Chlorocebus sabaeus Large ribosomal subunit protein uL22 (A0A0D9SC26)

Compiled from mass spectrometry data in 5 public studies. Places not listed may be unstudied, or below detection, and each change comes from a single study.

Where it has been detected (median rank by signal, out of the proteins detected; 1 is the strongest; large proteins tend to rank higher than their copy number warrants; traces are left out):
COS-7 cells: rank 160 of 7900 (1 study)
Vero E6 cells: rank 130 of 5100 (2 studies, 120 to 140)
Vero E6 cells (Chlorocebus sabaeus with Severe acute respiratory syndrome coronavirus 2): rank 210 of 4300 (4 studies, 86 to 650)